VIT_01s0010g02670 (3-oxoacyl-[acyl-carrier-protein] reductase), Vitis vinifera [D7TAP7]

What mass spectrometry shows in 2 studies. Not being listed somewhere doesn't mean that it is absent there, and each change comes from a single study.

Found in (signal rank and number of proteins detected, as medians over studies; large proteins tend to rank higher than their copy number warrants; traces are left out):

* leaf petiole (Vitis vinifera with Grapevine red blotch virus) | no. 2700 of 4000 (1 study)

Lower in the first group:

* veraison vs pre-veraison [berry mesocarp of Niagara Rosada grapevine]: 4.2× (n=3)
* post-veraison vs pre-veraison [berry mesocarp of Niagara Rosada grapevine]: 4.7× (n=3)